**Extracellular vesicles versus whole conditioned medium from primary human adipose-derived stem/stromal cells**

Adipose-derived stem/stromal cells from female donors were kept for 72 hours in serum-free medium. Part of the medium was concentrated on a 3 kDa filter, and extracellular vesicles were pelleted from the rest by ultracentrifugation. The vesicle pellet is compared with the concentrated medium, which also holds the soluble secreted proteins.

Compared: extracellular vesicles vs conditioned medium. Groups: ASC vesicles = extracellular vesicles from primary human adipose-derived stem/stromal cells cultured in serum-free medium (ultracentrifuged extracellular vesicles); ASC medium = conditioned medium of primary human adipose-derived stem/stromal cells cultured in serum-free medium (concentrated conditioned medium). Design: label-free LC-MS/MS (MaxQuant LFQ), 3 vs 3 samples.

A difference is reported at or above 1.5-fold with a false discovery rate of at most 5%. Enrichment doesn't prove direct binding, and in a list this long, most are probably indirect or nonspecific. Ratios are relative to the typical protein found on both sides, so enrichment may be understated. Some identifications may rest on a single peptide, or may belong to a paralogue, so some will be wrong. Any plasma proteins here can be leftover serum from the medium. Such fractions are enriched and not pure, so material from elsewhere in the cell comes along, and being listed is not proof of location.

Of 510 proteins compared, 189 were enriched.

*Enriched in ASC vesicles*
Gene	Description	Fold	Same direction in	q
ANXA5	Annexin A5	120×	3/3	0.0004
H2AC20/H2AC18	Histone H2A type 2-C	76×	3/3	0.0004
GAPDH	Glyceraldehyde-3-phosphate dehydrogenase	49×	3/3	0.001
MFGE8	Lactadherin	47×	3/3	0.0009
AHNAK	Neuroblast differentiation-associated protein AHNAK	46×	3/3	0.0004
FAP	Prolyl endopeptidase FAP	44×	2/2	0.006
ANXA1	Annexin A1	39×	3/3	0.0004
H2BC14	Histone H2B type 1-M	28×	3/3	0.0004
TUBB4B	Tubulin beta-4B chain	23×	3/3	0.0009
TUBA1A/TUBA3D/TUBA3C	Tubulin alpha-1A chain	22×	3/3	0.001
SEPTIN2	Septin-2	20×	3/3	0.002
ANXA2/ANXA2P2	Annexin A2	16×	3/3	0.0004
TUBB	Tubulin beta chain	14×	3/3	0.004
SSC5D	Soluble scavenger receptor cysteine-rich domain-containing protein SSC5D	12×	3/3	0.01
PDGFRB	Platelet-derived growth factor receptor beta	12×	3/3	0.007
EEF1A1P5/EEF1A1	Putative elongation factor 1-alpha-like 3	11×	3/3	0.001
VAT1	Synaptic vesicle membrane protein VAT-1 homolog	9.3×	3/3	0.003
H3C1/H3-4	Histone H3.1	8.7×	3/3	0.008
KPNB1	Importin subunit beta-1	8.5×	3/3	0.01
TLN1	Talin-1	8×	3/3	0.01
H4C1	Histone H4	7.7×	3/3	0.01
HSPA1B/HSPA1A	Heat shock 70 kDa protein 1B	7.3×	3/3	0.01
CCT8	T-complex protein 1 subunit theta	7×	3/3	0.03
MARCKS	Myristoylated alanine-rich C-kinase substrate	6.9×	3/3	0.01
ANPEP	Aminopeptidase N	6.7×	3/3	0.01
H3C15	Histone H3.2	5.9×	3/3	0.008
MYH9	Myosin-9	5.4×	3/3	0.005
LGALS1	Galectin-1	5×	3/3	0.01
ALCAM	CD166 antigen	5×	3/3	0.03
PRDX6	Peroxiredoxin-6	4.8×	3/3	0.01
CFL1	Cofilin-1	4.7×	3/3	0.008
EEF2	Elongation factor 2	4.1×	3/3	0.01
RPSA	Small ribosomal subunit protein uS2	4×	3/3	0.02
H1-5	Histone H1.5	4×	3/3	0.03
HLA-A	HLA class I histocompatibility antigen, A alpha chain	3.7×	3/3	0.03
ACTG1	Actin, cytoplasmic 2	3.7×	3/3	0.01
S100A10	Protein S100-A10	3.5×	3/3	0.04
VCP	Transitional endoplasmic reticulum ATPase	3.5×	3/3	0.01
PSMA2	Proteasome subunit alpha type-2	3.4×	3/3	0.05
HSPA8	Heat shock cognate 71 kDa protein	3.4×	3/3	0.009
RPS27A	Ubiquitin-ribosomal protein eS31 fusion protein	3.4×	3/3	0.05
PKM	Pyruvate kinase PKM	3.3×	3/3	0.01
HSPG2	Basement membrane-specific heparan sulfate proteoglycan core protein	3.3×	3/3	0.03
ACTC1/ACTA1	Actin, alpha cardiac muscle 1	3.2×	3/3	0.01
CORO1C	Coronin-1C	3×	3/3	0.05
VCAN	Versican core protein	2.7×	3/3	0.02
PPIA	Peptidyl-prolyl cis-trans isomerase A	2.5×	3/3	0.03

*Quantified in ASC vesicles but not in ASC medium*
Gene	Protein name	Replicates detected
MVP	Major vault protein	3/3
NT5E	5'-nucleotidase	3/3
ANXA6	Annexin A6	3/3
GNB1	Guanine nucleotide-binding protein G(I)/G(S)/G(T) subunit beta-1	3/3
ITGB1	Integrin beta-1	3/3
MYOF	Myoferlin	3/3
SDCBP	Syntenin-1	3/3
ATP1A1	Sodium/potassium-transporting ATPase subunit alpha-1	3/3
GNAI2	Guanine nucleotide-binding protein G(i) subunit alpha-2	3/3
ITGAV	Integrin alpha-V	3/3
PDCD6IP	Programmed cell death 6-interacting protein	3/3
ANXA4	Annexin A4	3/3
CLTC	Clathrin heavy chain 1	3/3
THY1	Thy-1 membrane glycoprotein	3/3
SLC3A2	Amino acid transporter heavy chain SLC3A2	3/3
GNB2	Guanine nucleotide-binding protein G(I)/G(S)/G(T) subunit beta-2	3/3
ATP2B4	Plasma membrane calcium-transporting ATPase 4	3/3
BSG	Basigin	3/3
CD9	CD9 antigen	3/3
RHOA	Transforming protein RhoA	3/3
RAP1B/RAP1BL	Ras-related protein Rap-1b	3/3
ANXA11	Annexin A11	3/3
STOM	Stomatin	3/3
CD99	CD99 antigen	3/3
SLC1A5	Neutral amino acid transporter B(0)	3/3
RNH1	Ribonuclease inhibitor	3/3
CAP1	Adenylyl cyclase-associated protein 1	3/3
PTGFRN	Prostaglandin F2 receptor negative regulator	3/3
MYO1C	Unconventional myosin-Ic	3/3
FBN2	Fibrillin-2	3/3
GNG12	Guanine nucleotide-binding protein G(I)/G(S)/G(O) subunit gamma-12	3/3
PHGDH	D-3-phosphoglycerate dehydrogenase	3/3
ANXA7	Annexin A7	3/3
ITGB5	Integrin beta-5	3/3
RAC1/RAC3	Ras-related C3 botulinum toxin substrate 1	3/3
EHD1	EH domain-containing protein 1	3/3
CAPZB	F-actin-capping protein subunit beta	3/3
UGDH	UDP-glucose 6-dehydrogenase	3/3
DYNC1H1	Cytoplasmic dynein 1 heavy chain 1	3/3
CDC42	Cell division control protein 42 homolog	3/3
TMEM119	Transmembrane protein 119	3/3
EPB41L3	Band 4.1-like protein 3	3/3
PLSCR3	Phospholipid scramblase 3	3/3
MME	Neprilysin	3/3
GYG1	Glycogenin-1	3/3
DSTN	Destrin	3/3
ITGA11	Integrin alpha-11	3/3
CTNNB1	Catenin beta-1	3/3
ITGA5	Integrin alpha-5	3/3
CTNNA1	Catenin alpha-1	3/3
ATP1B3	Sodium/potassium-transporting ATPase subunit beta-3	3/3
GNAS	Guanine nucleotide-binding protein G(s) subunit alpha isoforms short	3/3
H2AC21	Histone H2A type 2-B	3/3
RPL4	Large ribosomal subunit protein uL4	3/3
CYBRD1	Plasma membrane ascorbate-dependent reductase CYBRD1	3/3
RPS8	Small ribosomal subunit protein eS8	3/3
GNA11	Guanine nucleotide-binding protein subunit alpha-11	3/3
RALA	Ras-related protein Ral-A	3/3
CAV1	Caveolin-1	3/3
PSMA1	Proteasome subunit alpha type-1	3/3
NPTN	Neuroplastin	3/3
CYB5R3	NADH-cytochrome b5 reductase 3	3/3
MIF	Macrophage migration inhibitory factor	3/3
CKAP4	Cytoskeleton-associated protein 4	3/3
EIF4A1/EIF4A2	Eukaryotic initiation factor 4A-I	3/3
RAB1A	Ras-related protein Rab-1A	3/3
PTGIS	Prostacyclin synthase	3/3
DPP4	Dipeptidyl peptidase 4	3/3
TUBB6	Tubulin beta-6 chain	3/3
HSPD1	60 kDa heat shock protein, mitochondrial	3/3
PSMA7	Proteasome subunit alpha type-7	3/3
GLIPR2	Golgi-associated plant pathogenesis-related protein 1	3/3
PSMA5	Proteasome subunit alpha type-5	3/3
MYO1D	Unconventional myosin-Id	3/3
MYO1B	Unconventional myosin-Ib	3/3
H2AZ2/H2AZ1	Histone H2A.V	3/3
CCT3	T-complex protein 1 subunit gamma	3/3
FTL	Ferritin light chain	3/3
CANX	Calnexin	3/3
GNB4	Guanine nucleotide-binding protein subunit beta-4	3/3
RPL3	Large ribosomal subunit protein uL3	3/3
SCARB2	Lysosome membrane protein 2	3/3
RPL6	Large ribosomal subunit protein eL6	3/3
RAB5C	Ras-related protein Rab-5C	3/3
H3-3A/H3-5	Histone H3.3	3/3
FTH1	Ferritin heavy chain	3/3
RPS3	Small ribosomal subunit protein uS3	3/3
RAB11B	Ras-related protein Rab-11B	3/3
RPL18	Large ribosomal subunit protein eL18	3/3
RAB10	Ras-related protein Rab-10	3/3
RPL7A	Large ribosomal subunit protein eL8	3/3
PSMB6	Proteasome subunit beta type-6	3/3
TSPAN4	Tetraspanin-4	3/3
RPS4X	Small ribosomal subunit protein eS4, X isoform	3/3
RPL7	Large ribosomal subunit protein uL30	3/3
RPS3A	Small ribosomal subunit protein eS1	3/3
SH3GL1	Endophilin-A2	3/3
LIN7C	Protein lin-7 homolog C	3/3
RPS2	Small ribosomal subunit protein uS5	3/3
RPL13	Large ribosomal subunit protein eL13	3/3
RAB14	Ras-related protein Rab-14	3/3
RPS6	Small ribosomal subunit protein eS6	3/3
G6PD	Glucose-6-phosphate 1-dehydrogenase	3/3
RPS11	Small ribosomal subunit protein uS17	3/3
HSPA9	Stress-70 protein, mitochondrial	3/3
TCP1	T-complex protein 1 subunit alpha	3/3
RPS18	Small ribosomal subunit protein uS13	3/3
ADH5	Alcohol dehydrogenase class-3	3/3
RPL10	Large ribosomal subunit protein uL16	3/3
RPL15	Large ribosomal subunit protein eL15	3/3
ITGA2	Integrin alpha-2	3/3
CNP	2',3'-cyclic-nucleotide 3'-phosphodiesterase	3/3
RPL8	Large ribosomal subunit protein uL2	3/3
EHD4	EH domain-containing protein 4	3/3
PLPP3	Phospholipid phosphatase 3	3/3
DBN1	Drebrin	3/3
ATP5F1A	ATP synthase F(1) complex subunit alpha, mitochondrial	3/3
RPS9	Small ribosomal subunit protein uS4	3/3
RAN	GTP-binding nuclear protein Ran	3/3
VAMP3/VAMP2	Vesicle-associated membrane protein 3	3/3
BANF1	Barrier-to-autointegration factor	3/3
HINT1	Adenosine 5'-monophosphoramidase HINT1	3/3
SLC44A1	Choline transporter-like protein 1	3/3
RPL30	Large ribosomal subunit protein eL30	3/3
ARPC2	Actin-related protein 2/3 complex subunit 2	3/3
CCT5	T-complex protein 1 subunit epsilon	3/3
RHOG	Rho-related GTP-binding protein RhoG	3/3
CD151	CD151 antigen	3/3
CACNA2D1	Voltage-dependent calcium channel subunit alpha-2/delta-1	3/3
FARP1	FERM, ARHGEF and pleckstrin domain-containing protein 1	3/3
SNX3	Sorting nexin-3	3/3
RPS5	Small ribosomal subunit protein uS7	3/3
PCBP1	Poly(rC)-binding protein 1	3/3
CCT4	T-complex protein 1 subunit delta	3/3
AP2A1	AP-2 complex subunit alpha-1	3/3
RPL21	Large ribosomal subunit protein eL21	3/3
RPN1	Dolichyl-diphosphooligosaccharide--protein glycosyltransferase subunit 1	3/3
CPNE1	Copine-1	3/3
RPS7	Small ribosomal subunit protein eS7	3/3
TFRC	Transferrin receptor protein 1	3/3
RPL12	Large ribosomal subunit protein uL11	3/3
NOTCH2	Neurogenic locus notch homolog protein 2	3/3

Classic vesicle proteins rise in the pellet: syntenin-1, ALIX (PDCD6IP), annexins, lactadherin, integrins and G-protein subunits. Histones, tubulins and chaperones rise as well. Because equal protein was loaded, the changes show relative enrichment within each preparation rather than absolute yield.